## Bos taurus H1-4 – H1.4 linker histone, cluster member

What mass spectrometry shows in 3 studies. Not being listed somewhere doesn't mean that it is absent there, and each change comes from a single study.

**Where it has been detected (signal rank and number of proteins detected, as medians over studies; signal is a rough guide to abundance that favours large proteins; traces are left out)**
myoblasts | no. 21 of 4800 (1 study)
milk | no. 39 of 410 (1 study)
oocytes | no. 190 of 560 (1 study)